Title: Glycine max C6T456 Acyl carrier protein

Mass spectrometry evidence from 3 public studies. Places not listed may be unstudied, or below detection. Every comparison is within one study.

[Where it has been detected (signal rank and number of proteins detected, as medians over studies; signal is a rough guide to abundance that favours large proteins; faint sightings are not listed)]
• alternative protein food	no. 340 of 4300 (1 study)
• seed	no. 700 of 3500 (1 study)
• leaf	no. 1300 of 7200 (1 study)